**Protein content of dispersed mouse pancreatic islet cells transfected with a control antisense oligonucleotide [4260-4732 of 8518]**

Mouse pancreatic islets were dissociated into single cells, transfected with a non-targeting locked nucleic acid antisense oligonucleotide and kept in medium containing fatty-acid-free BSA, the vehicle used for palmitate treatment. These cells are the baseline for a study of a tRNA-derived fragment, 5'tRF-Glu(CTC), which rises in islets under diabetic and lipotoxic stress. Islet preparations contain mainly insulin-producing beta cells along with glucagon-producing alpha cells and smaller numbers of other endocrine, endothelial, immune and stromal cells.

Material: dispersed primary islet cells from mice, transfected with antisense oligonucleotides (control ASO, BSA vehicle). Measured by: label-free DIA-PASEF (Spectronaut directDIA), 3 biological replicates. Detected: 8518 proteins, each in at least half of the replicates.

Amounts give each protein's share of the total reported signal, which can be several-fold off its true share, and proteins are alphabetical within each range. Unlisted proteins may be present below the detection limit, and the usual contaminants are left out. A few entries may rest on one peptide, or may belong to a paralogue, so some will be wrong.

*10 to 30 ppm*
RIKEN cDNA 2700097O09 gene (2700097O09Rik); Alanine--tRNA ligase, mitochondrial (Aars2); ATP-binding cassette sub-family D member 1 (Abcd1); 1-acylglycerol-3-phosphate O-acyltransferase ABHD5 (Abhd5); Peroxisomal acyl-coenzyme A oxidase 3 (Acox3); Long-chain-fatty-acid--CoA ligase (Acsl6); Adenylate cyclase type 6 (Adcy6); Adipose-secreted signaling protein (Adissp); Manganese-dependent ADP-ribose/CDP-alcohol diphosphatase (Adprm); Aftiphilin (Aftph); 1-acyl-sn-glycerol-3-phosphate acyltransferase beta (Agpat2); A-kinase anchor protein 10, mitochondrial (Akap10); A-kinase anchor protein 8 (Akap8); Fructose-bisphosphate aldolase C (Aldoc); Alpha-1,2-mannosyltransferase ALG9 (Alg9); Probable RNA/DNA demethylase ALKBH6 (Alkbh6); Amphiphysin (Amph); Anaphase-promoting complex subunit 5 (Anapc5).
Anaphase-promoting complex subunit 7 (Anapc7); Ankyrin repeat and IBR domain-containing protein 1 (Ankib1); Ankyrin repeat and LEM domain-containing protein 2 (Ankle2); Ankyrin repeat and MYND domain-containing protein 2 (Ankmy2); Amyloid beta precursor protein binding family B member 1 (Apbb1); Amyloid-beta precursor protein (App); Arginase-2, mitochondrial (Arg2); Rho GTPase-activating protein 12 (Arhgap12); Rho GTPase-activating protein 21 (Arhgap21); AT-rich interactive domain-containing protein 2 (Arid2); ADP-ribosylation factor-like protein 5A (Arl5a); Damage-control phosphatase ARMT1 (Armt1); cAMP-regulated phosphoprotein 19 (Arpp19); Splicing regulator ARVCF (Arvcf); ArfGAP with SH3 domain, ankyrin repeat and PH domain1 (Asap1); Autophagy-related protein 16-1 (Atg16l1); Autophagy-related protein 2 homolog B (Atg2b); Phospholipid-transporting ATPase IF (Atp11b).
Phospholipid-transporting ATPase IB (Atp8a2); Attractin (Atrn); Transcriptional regulator ATRX (Atrx); Lipid droplet-regulating VLDL assembly factor AUP1 (Aup1); B-cell receptor-associated protein 29 (Bcap29); BCAS3 microtubule associated cell migration factor (Bcas3); Beta,beta-carotene 15,15'-dioxygenase (Bco1); Biglycan (Bgn); Class A basic helix-loop-helix protein 15 (Bhlha15); BRCA1-associated protein (Brap); C2 domain-containing protein 5 (C2cd5); Complement C4-B (C4b); Voltage-dependent L-type calcium channel subunit beta-2 (Cacnb2); Capping actin protein, gelsolin like (Capg); Caspase recruitment domain-containing protein 19 (Card19); E3 ubiquitin-protein ligase Hakai (Cbll1); Coiled-coil domain-containing protein 134 (Ccdc134); ADP-ribosyl cyclase/cyclic ADP-ribose hydrolase 1 (Cd38).
Tumor necrosis factor receptor superfamily member 5 (Cd40); Cell division cycle protein 27 homolog (Cdc27); Bile salt-activated lipase (Cel); Cilia- and flagella-associated protein 20 (Cfap20); Chromosome alignment-maintaining phosphoprotein 1 (Champ1); Coiled-coil-helix-coiled-coil-helix domain-containing protein 2 (Chchd2); Chromodomain-helicase-DNA-binding protein 8 (Chd8); Choline dehydrogenase, mitochondrial (Chdh); Cholesin (Chlsn); Charged multivesicular body protein 6 (Chmp6); N-chimaerin (Chn1); Carbohydrate sulfotransferase 11 (Chst11); H(+)/Cl(-) exchange transporter 5 (Clcn5); Claudin-4 (Cldn4); C-Maf-inducing protein (Cmip); Calponin-2 (Cnn2); CCR4-NOT transcription complex, subunit 4 (Cnot4); Cytochrome c oxidase assembly factor 7 (Coa7).
von Willebrand factor A domain-containing protein 1 (Col6a3); COMM domain-containing protein 1 (Commd1); COMM domain-containing protein 2 (Commd2); Heme A synthase COX15 (Cox15); Cytochrome c oxidase assembly protein COX20, mitochondrial (Cox20); Cyclic AMP-responsive element-binding protein 1 (Creb1); Histone lysine acetyltransferase CREBBP (Crebbp); Protein disulfide isomerase Creld1 (Creld1); Cardiolipin synthase (CMP-forming) (Crls1); Crystallin beta-gamma domain containing 1 (Crybg1); Chondroitin sulfate N-acetylgalactosaminyltransferase 2 (Csgalnact2); Casein kinase I isoform gamma-1 (Csnk1g1); Cleavage stimulation factor subunit 1 (Cstf1); Protein CUSTOS (Custos); Cytochrome P450 7B1 (Cyp7b1); Dystroglycan 1 (Dag1); Small ribosomal subunit protein mS29 (Dap3); DDB1- and CUL4-associated factor 5 (Dcaf5).
mRNA-decapping enzyme 1A (Dcp1a); DCN1-like protein 3 (Dcun1d3); DCN1-like protein 5 (Dcun1d5); ATP-dependent RNA helicase DDX18 (Ddx18); Probable ATP-dependent RNA helicase DDX47 (Ddx47); Protein DENND6A (Dennd6a); Derlin-3 (Derl3); Dihydrofolate reductase (Dhfr); 2-oxoadipate dehydrogenase complex component E1 (Dhtkd1); Protein diaphanous homolog 2 (Diaph2); Disco interacting protein 2 homolog A (Dip2a); DIS3-like exonuclease 2 (Dis3l2); DnaJ homolog subfamily B member 12 (Dnajb12); DnaJ homolog subfamily C member 9 (Dnajc9); Dihydropyrimidinase-related protein 5 (Dpysl5); Desmoglein-2 (Dsg2); Decapping and exoribonuclease protein (Dxo); Cilium assembly protein DZIP1 (Dzip1).
Enoyl-CoA hydratase domain-containing protein 3, mitochondrial (Echdc3); ER degradation-enhancing alpha-mannosidase-like protein 2 (Edem2); Polycomb protein EED (Eed); EEF1A lysine methyltransferase 2 (Eef1akmt2); Early estrogen-induced gene 1 protein (Eeig1); Ephrin-B1 (Efnb1); Egl nine homolog 1 (Egln1); PRKR-like endoplasmic reticulum kinase (Eif2ak3); Eukaryotic translation initiation factor 4E type 3 (Eif4e3); Zinc phosphodiesterase ELAC protein 1 (Elac1); Transcription elongation factor 1 homolog (Elof1); Very long chain fatty acid elongase 1 (Elovl1); EGF domain-specific O-linked N-acetylglucosamine transferase (Eogt); Band 4.1-like protein 5 (Epb41l5); EPM2A-interacting protein 1 (Epm2aip1); ELKS/Rab6-interacting/CAST family member 1 (Erc1); Erlin-1 (Erlin1); Ethanolamine kinase 1 (Etnk1).
Envoplakin (Evpl); Exonuclease 3'-5' domain-containing protein 2 (Exd2); Exosome complex component RRP46 (Exosc5); Fatty acid-binding protein, heart (Fabp3); Constitutive coactivator of peroxisome proliferator-activated receptor gamma (Fam120b); Protein FAM151B (Fam151b); Protein FAM210B, mitochondrial (Fam210b); Protein FAM32A (Fam32a); Protein FAM83G (Fam83g); Family with sequence similarity 98, member C (Fam98c); Phenylalanine--tRNA ligase, mitochondrial (Fars2); F-box/LRR-repeat protein 16 (Fbxl16); F-box only protein 3 (Fbxo3); FERRY endosomal RAB5 effector complex subunit 3 (Ferry3); FYVE, RhoGEF and PH domain-containing protein 6 (Fgd6); FHF complex subunit HOOK-interacting protein 1B (Fhip1b); Polyphosphoinositide phosphatase (Fig4); FK506-binding protein 15 (Fkbp15).
Peptidyl-prolyl cis-trans isomerase FKBP1B (Fkbp1b); Ribitol 5-phosphate transferase FKRP (Fkrp); Dimethylaniline monooxygenase [N-oxide-forming] 2 (Fmo2); Fibronectin (Fn1); Fibronectin type III domain-containing protein 3B (Fndc3b); Forkhead box protein O1 (Foxo1); Forkhead box P1 (Foxp1); FAD-dependent oxidoreductase domain-containing protein 1 (Foxred1); Galactose-1-phosphate uridylyltransferase (Galt); Growth arrest-specific protein 2 (Gas2); GRIP and coiled-coil domain-containing protein 1 (Gcc1); Glucosaminyl (N-acetyl) transferase 2 (I blood group) (Gcnt2); Gem-associated protein 5 (Gemin5); Glycosylated lysosomal membrane protein (Glmp); Glutaredoxin-related protein 5, mitochondrial (Glrx5); Predicted gene 14288 (Gm14288); Guanine nucleotide-binding protein G(t) subunit alpha-2 (Gnat2); Transmembrane glycoprotein NMB (Gpnmb).
Lysosomal cholesterol signaling protein (Gpr155); Metabotropic glycine receptor (Gpr158); G-protein coupled receptor-associated sorting protein 1 (Gprasp1); G protein-regulated inducer of neurite outgrowth 3 (Gprin3); G-protein-signaling modulator 1 (Gpsm1); Growth factor receptor-bound protein 10 (Grb10); GTP-binding protein 8 (Gtpbp8); Polyamine deacetylase HDAC10 (Hdac10); HEAT repeat-containing protein 5B (Heatr5b); Heme-binding protein 1 (Hebp1); Hdc homolog, cell cycle regulator (Heca); HECT and RLD domain containing E3 ubiquitin protein ligase family member 1 (Herc1); Homocysteine-responsive endoplasmic reticulum-resident ubiquitin-like domain member 1 protein (Herpud1); Protein HEXIM1 (Hexim1); Hereditary hemochromatosis protein homolog (Hfe); Hydroxylysine kinase (Hykk); Iron-sulfur cluster assembly factor IBA57, mitochondrial (Iba57); Gamma-interferon-inducible lysosomal thiol reductase (Ifi30).
Intraflagellar transport protein 122 homolog (Ift122); Intraflagellar transport protein 81 homolog (Ift81); Insulin-like growth factor-binding protein 5 (Igfbp5); NF-kappa-B essential modulator (Ikbkg); Impact, RWD domain protein (Impact); Inositol polyphosphate 5-phosphatase K (Inpp5k); Integrator complex subunit 10 (Ints10); Integrator complex subunit 15 (Ints15); Integrator complex subunit 6-like (Ints6l); Interferon regulatory factor 4 (Irf4); Iron-sulfur cluster assembly 2 homolog, mitochondrial (Isca2); Pre-mRNA-splicing factor ISY1 homolog (Isy1); E3 ubiquitin-protein ligase Itchy (Itch); Integrin beta-4 (Itgb4); Protein Jade-3 (Jade3); ATP-sensitive inward rectifier potassium channel 11 (Kcnj11); Potassium channel tetramerisation domain containing 18 (Kctd18); BTB/POZ domain-containing protein KCTD21 (Kctd21).
ER lumen protein-retaining receptor 3 (Kdelr3); Lysine-specific demethylase 4B (Kdm4b); UPF0606 protein KIAA1549 (Kiaa1549); Kinesin-like protein KIF19 (Kif19); Kinesin-like protein KIF3B (Kif3b); KIF-binding protein (Kifbp); Kelch domain-containing protein 2 (Klhdc2); Laminin subunit alpha-1 (Lama1); Xylosyl- and glucuronyltransferase LARGE2 (Large2); La-related protein 7 (Larp7); Ribosomal biogenesis protein LAS1L (Las1l); Serine/threonine-protein kinase LATS1 (Lats1); Probable D-lactate dehydrogenase, mitochondrial (Ldhd); RNA polymerase-associated protein LEO1 (Leo1); Galectin-3 (Lgals3); Galectin-8 (Lgals8); Lipoyl synthase, mitochondrial (Lias); Lethal(2) giant larvae protein homolog 1 (Llgl1).
DISP complex protein LRCH3 (Lrch3); Leucine-rich repeat-containing protein 14 (Lrrc14); Large subunit GTPase 1 homolog (Lsg1); E3 ubiquitin-protein ligase listerin (Ltn1); Lysosomal trafficking regulator (Lyst); Macoilin (Maco1); m-AAA protease-interacting protein 1, mitochondrial (Maip1); Dual specificity mitogen-activated protein kinase kinase 7 (Map2k7); MAP7 domain-containing protein 1 (Map7d1); Methionine--tRNA ligase, mitochondrial (Mars2); MYC-associated zinc finger protein (purine-binding transcription factor) (Maz); Multiple coagulation factor deficiency protein 2 homolog (Mcfd2); DNA replication licensing factor MCM5 (Mcm5); Calcium uniporter regulatory subunit MCUb, mitochondrial (Mcub); Mediator of DNA damage checkpoint protein 1 (Mdc1); Mediator of RNA polymerase II transcription subunit 1 (Med1); Mediator of RNA polymerase II transcription subunit 17 (Med17); Mediator of RNA polymerase II transcription subunit 20 (Med20).
Mediator of RNA polymerase II transcription subunit 25 (Med25); N(6)-adenosine-methyltransferase catalytic subunit METTL3 (Mettl3); Microfibrillar-associated protein 1A (Mfap1a/Mfap1b); Mitochondrial fission factor (Mff); Calcium uptake protein 2, mitochondrial (Micu2); Calcium uptake protein 3, mitochondrial (Micu3); Multiple inositol polyphosphate phosphatase 1 (Minpp1); E3 ubiquitin-protein ligase makorin-2 (Mkrn2); Mitochondrial pyruvate carrier 1 (Mpc1); MAGUK p55 subfamily member 2 (Mpp2); Large ribosomal subunit protein uL13m (Mrpl13); Large ribosomal subunit protein bL19m (Mrpl19); Large ribosomal subunit protein bL20m (Mrpl20); Large ribosomal subunit protein uL3m (Mrpl3); Large ribosomal subunit protein mL45 (Mrpl45); Large ribosomal subunit protein mL66 (Mrps18a); Small ribosomal subunit protein bS1m (Mrps28); Mitochondrial ribosomal protein S36 (Mrps36).
Methionine-R-sulfoxide reductase B2, mitochondrial (Msrb2); 5-formyltetrahydrofolate cyclo-ligase (Mthfs); Myotubularin (Mtm1); Mitochondrial ubiquitin ligase activator of NFKB 1 (Mul1); Diphosphomevalonate decarboxylase (Mvd); N-alpha-acetyltransferase 11 (Naa11); N-alpha-acetyltransferase 35, NatC auxiliary subunit (Naa35); N-acetylglucosamine-1-phosphodiester alpha-N-acetylglucosaminidase (Nagpa); Nuclear cap-binding protein subunit 3 (Ncbp3); Nuclear receptor co-repressor 1 (Ncor1); Acyl carrier protein, mitochondrial (Ndufab1); Merlin (Nf2); Transcriptional repressor NF-X1 (Nfx1); Nuclear transcription factor Y subunit beta (Nfyb); NHS-like protein 3 (Nhsl3); Nicotinamide/nicotinic acid mononucleotide adenylyltransferase 3 (Nmnat3); Nuclear respiratory factor 1 (Nrf1); 7-methylguanosine phosphate-specific 5'-nucleotidase (Nt5c3b).
5'(3')-deoxyribonucleotidase, mitochondrial (Nt5m); BDNF/NT-3 growth factors receptor (Ntrk2); Acyl-coenzyme A diphosphatase NUDT19 (Nudt19); Nuclear valosin-containing protein-like (Nvl); ADP-ribose glycohydrolase OARD1 (Oard1); 2'-5'-oligoadenylate synthase 2 (Oas2); Metalloendopeptidase OMA1, mitochondrial (Oma1); Optic atrophy 3 protein homolog (Opa3); Inactive ubiquitin thioesterase OTULINL (Otulinl); P2Y purinoceptor 12 (P2ry12); Parkin coregulated gene protein homolog (Pacrg); Pappalysin 2 (Pappa2); Protein mono-ADP-ribosyltransferase PARP10 (Parp10); Protocadherin gamma subfamily A, 7 (Pcdhga7); Pericentriolar material 1 protein (Pcm1); Protein-L-isoaspartate O-methyltransferase domain-containing protein 1 (Pcmtd1); Ethanolamine-phosphate cytidylyltransferase (Pcyt2); High affinity cAMP-specific and IBMX-insensitive 3',5'-cyclic phosphodiesterase 8A (Pde8a).
Peroxisome biogenesis factor 2 (Pex2); Prefoldin subunit 2 (Pfdn2); Prefoldin subunit 4 (Pfdn4); Glucose 1,6-bisphosphate synthase (Pgm2l1); Polyhomeotic-like protein 2 (Phc2); PHD finger protein 1 (Phf1); GPI ethanolamine phosphate transferase 3 (Pigo); Cytoplasmic phosphatidylinositol transfer protein 1 (Pitpnc1); Membrane-associated phosphatidylinositol transfer protein 2 (Pitpnm2); Serine/threonine-protein kinase N2 (Pkn2); Tissue-type plasminogen activator (Plat); 1-phosphatidylinositol 4,5-bisphosphate phosphodiesterase gamma-2 (Plcg2); Pleckstrin homology domain-containing family A member 2 (Plekha2); Phospholipid phosphatase 5 (Plpp5); Phospholipid scramblase 3 (Plscr3); Plexin-A2 (Plxna2); Plexin-B1 (Plxnb1); N-fatty-acyl-amino acid synthase/hydrolase PM20D1 (Pm20d1).
Phosphomannomutase 1 (Pmm1); Pinin (Pnn); DNA polymerase delta subunit 3 (Pold3); Protein O-mannosyl-transferase 1 (Pomt1); Processing of 1, ribonuclease P/MRP family, (S. cerevisiae) (Pop1); Liprin-beta-2 (Ppfibp2); Protein phosphatase 1, regulatory subunit 9A (Ppp1r9a); Serine/threonine-protein phosphatase 6 regulatory subunit 2 (Ppp6r2); Papillary Renal Cell carcinoma (Translocation-associated) (Prcc); Lysosomal Pro-X carboxypeptidase (Prcp); Serine/threonine-protein kinase D2 (Prkd2); Pre-mRNA processing factor 39 (Prpf39); Presenilin-2 (Psen2); Protein prenyltransferase alpha subunit repeat containing 1 (Ptar1); Protein tyrosine phosphatase type IVA 2 (Ptp4a2); Phosphatidylglycerophosphatase and protein-tyrosine phosphatase 1 (Ptpmt1); Tyrosine-protein phosphatase non-receptor type 12 (Ptpn12); 2-phosphoxylose phosphatase 1 (Pxylp1).
UV excision repair protein RAD23 homolog A (Rad23a); Ral GTPase activating protein, alpha subunit 1 (Ralgapa1); Retinoblastoma-binding protein 5 (Rbbp5); RNA-binding protein 42 (Rbm42); RNA-binding motif, single-stranded-interacting protein 1 (Rbms1); Retinol dehydrogenase 13 (Rdh13); Proto-oncogene tyrosine-protein kinase receptor Ret (Ret); Replication factor C subunit 4 (Rfc4); Rhomboid domain-containing protein 2 (Rhbdd2); Regulating synaptic membrane exocytosis 1 (Rims1); Regulating synaptic membrane exocytosis protein 3 (Rims3); Ring finger protein 130 (Rnf130); E3 ubiquitin-protein ligase RING2 (Rnf2); E3 ubiquitin-protein ligase RNF25 (Rnf25); E3 ubiquitin-protein ligase RNF31 (Rnf31); Replication protein A 70 kDa DNA-binding subunit (Rpa1); Replication protein A 32 kDa subunit (Rpa2); RNA polymerase II-associated protein 1 (Rpap1).
Putative RNA polymerase II subunit B1 CTD phosphatase Rpap2 (Rpap2); Ribonucleoside-diphosphate reductase large subunit (Rrm1); Ribosomal RNA-processing protein 8 (Rrp8); U3 small nucleolar RNA-interacting protein 2 (Rrp9); R-spondin-4 (Rspo4); CAAX box 1 homolog A (Human) (Rtl8b); Protein SAAL1 (Saal1); Myotubularin-related protein 5 (Sbf1); SR-related and CTD-associated factor 4 (Scaf4); Saccharopine dehydrogenase-like oxidoreductase (Sccpdh); Protein transport protein Sec16B (Sec16b); Protein transport protein Sec61 subunit gamma (Sec61g); Selenide, water dikinase 2 (Sephs2); Heparin cofactor 2 (Serpind1); Glia-derived nexin (Serpine2); Serpin I2 (Serpini2); Sestrin-2 (Sesn2); Splicing factor, suppressor of white-apricot homolog (Sfswap).
Vesicle transport protein SFT2C (Sft2d3); Sideroflexin-5 (Sfxn5); Small G protein signaling modulator 2 (Sgsm2); SH2 domain-containing protein 5 (Sh2d5); SH3 domain-binding protein 4 (Sh3bp4); Signal-induced proliferation-associated 1-like protein 1 (Sipa1l1); SLAIN motif-containing protein 2 (Slain2); Mitochondrial thiamine pyrophosphate carrier (Slc25a19); Mitochondrial glutathione transporter SLC25A40 (Slc25a40); Solute carrier family 25, member 44 (Slc25a44); Sulfate transporter (Slc26a2); CMP-sialic acid transporter (Slc35a1); UDP-sugar transporter protein SLC35A5 (Slc35a5); Solute carrier family 35 member D3 (Slc35d3); Solute carrier family 35 member F6 (Slc35f6); Sodium-coupled neutral amino acid transporter 7 (Slc38a7); Zinc transporter ZIP11 (Slc39a11); Sodium/hydrogen exchanger 7 (Slc9a7).
Mothers against decapentaplegic homolog 1 (Smad1); SWI/SNF-related matrix-associated actin-dependent regulator of chromatin subfamily A-like protein 1 (Smarcal1); SWI/SNF complex subunit SMARCC1 (Smarcc1); SWI/SNF-related matrix-associated actin-dependent regulator of chromatin subfamily D member 1 (Smarcd1); Protein-lysine N-trimethyltransferase SMYD5 (Smyd5); Clathrin coat assembly protein AP180 (Snap91); Sorting nexin 25 (Snx25); Son of sevenless homolog 1 (Sos1); Spastin (Spast); Maspardin (Spg21); Protein SPT2 homolog (Spty2d1); Splicing regulatory glutamine/lysine-rich protein 1 (Srek1); Type 2 lactosamine alpha-2,3-sialyltransferase (St3gal6); StAR-related lipid transfer protein 5 (Stard5); Signal transducer and activator of transcription (Stat2); Staufen double-stranded RNA binding protein 1 (Stau1); Serine/threonine-protein kinase 25 (Stk25); Serine/threonine-protein kinase 35 (Stk35).
Stonin-2 (Ston2); Syntaxin-17 (Stx17); Inactive C-alpha-formylglycine-generating enzyme 2 (Sumf2); Pre-mRNA-splicing factor SYF2 (Syf2); Nesprin-2 (Syne2); Transcriptional adapter 1 (Tada1); Transcription initiation factor TFIID subunit 12 (Taf12); Serine/threonine-protein kinase TAO1 (Taok1); Transmembrane anterior posterior transformation protein 1 (Tapt1); Threonine--tRNA ligase, mitochondrial (Tars2); Deoxyribonuclease TATDN1 (Tatdn1); TBC1 domain family member 10A (Tbc1d10a); TBC1 domain family member 22A (Tbc1d22a); TBC1 domain family member 24 (Tbc1d24); TBC1 domain family member 9 (Tbc1d9); F-box-like/WD repeat-containing protein TBL1X (Tbl1x); F-box-like/WD repeat-containing protein TBL1XR1 (Tbl1xr1); Telomeric repeat-binding factor 2 (Terf2).
Testis-expressed protein 10 (Tex10); Testis-expressed protein 2 (Tex2); Acyl-coenzyme A thioesterase THEM4 (Them4); Complex I assembly factor TIMMDC1, mitochondrial (Timmdc1); Serine/threonine-protein kinase tousled-like 2 (Tlk2); Transmembrane and coiled-coil domain protein 3 (Tmcc3); Transmembrane and coiled-coil domain-containing protein 3 (Tmco3); Voltage-gated monoatomic cation channel TMEM109 (Tmem109); Transmembrane protein 131 (Tmem131); Transmembrane protein 177 (Tmem177); Membralin (Tmem259); Transmembrane protein 263 (Tmem263); Novel acetylcholine receptor chaperone (Tmem35a); Osmosensitive cation channel TMEM63C (Tmem63c); TATA element modulatory factor (Tmf1); TNFAIP3-interacting protein 1 (Tnip1); Transportin-2 (Tnpo2); Apoptosis-stimulating of p53 protein 2 (Tp53bp2).
TNF receptor-associated factor 2 (Traf2); TNF receptor-associated factor 3 (Traf3); TNF receptor-associated factor 6 (Traf6); TRAF-type zinc finger domain-containing protein 1 (Trafd1); Trafficking protein particle complex subunit 10 (Trappc10); Trafficking protein particle complex subunit 6B (Trappc6b); tRNA (guanine(26)-N(2))-dimethyltransferase (Trmt1); tRNA methyltransferase 10 homolog C (Trmt10c); Transformation/transcription domain-associated protein (Trrap); Pre-rRNA-processing protein TSR1 homolog (Tsr1); Tetratricopeptide repeat protein 7B (Ttc7b); Protein tweety homolog 2 (Ttyh2); Terminal uridylyltransferase 4 (Tut4); Thioredoxin domain-containing protein 11 (Txndc11); S-adenosyl-L-methionine-dependent tRNA 4-demethylwyosine synthase TYW1 (Tyw1); E3 ubiquitin-protein ligase UBR3 (Ubr3); Ubiquitin protein ligase E3 component n-recognin 5 (Ubr5); Putative E3 ubiquitin-protein ligase UBR7 (Ubr7).
Serine/threonine-protein kinase ULK3 (Ulk3); UV radiation resistance-associated protein (Uvrag); Visinin-like protein 1 (Vsnl1); von Willebrand factor A domain-containing protein 5B1 (Vwa5b1); WD repeat domain 20 (Wdr20); GATOR2 complex protein WDR24 (Wdr24); WD repeat-containing protein 26 (Wdr26); WD repeat-containing protein 3 (Wdr3); WD repeat-containing protein 44 (Wdr44); WD repeat-containing protein 46 (Wdr46); Winged helix repair factor 1 (Whr1); WD repeat domain phosphoinositide-interacting protein 2 (Wipi2); ATPase WRNIP1 (Wrnip1); YEATS domain-containing protein 2 (Yeats2); YTH domain-containing family protein 1 (Ythdf1); Zinc finger CCCH domain-containing protein 14 (Zc3h14); Zinc finger CCCH domain-containing protein 4 (Zc3h4); Zinc finger RNA-binding protein (Zfr).
Zinc finger TRAF-type-containing protein 1 (Zftraf1); Zinc finger MIZ domain-containing protein 1 (Zmiz1); Zinc finger protein 516 (Znf516); Zinc finger protein 592 (Znf592); Cytoplasmic 60S subunit biogenesis factor ZNF622 (Znf622).